## Gossypium hirsutum LOC107935429 (beta-galactosidase) [A0A1U8MDA8]

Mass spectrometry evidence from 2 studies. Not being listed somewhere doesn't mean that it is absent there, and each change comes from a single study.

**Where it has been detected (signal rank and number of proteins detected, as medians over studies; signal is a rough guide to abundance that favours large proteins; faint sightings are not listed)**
- pollen, binucleate microspore stage — no. 540 of 4500 (1 study)
- mature pollen — no. 660 of 4400 (1 study)
- pollen — no. 550 of 810 (1 study)
- pollen, uninucleate microspore stage — no. 2300 of 4400 (1 study)
- pollen, tetrad stage — no. 3100 of 4400 (1 study)